== CTHT_0025670 – U1 small nuclear ribonucleoprotein 70 kDa-like protein in Chaetomium thermophilum ==

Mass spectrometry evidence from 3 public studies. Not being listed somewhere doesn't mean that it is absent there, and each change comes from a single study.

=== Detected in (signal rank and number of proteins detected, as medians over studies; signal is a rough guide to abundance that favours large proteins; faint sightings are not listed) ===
* mycelium	#1700 of 3700 (1 study)
* cultured cells	#2700 of 5000 (1 study)

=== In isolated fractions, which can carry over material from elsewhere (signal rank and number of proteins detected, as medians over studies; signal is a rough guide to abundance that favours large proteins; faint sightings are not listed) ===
* cultured cells, high-molecular-weight SEC fractions	#440 of 3000 (1 study)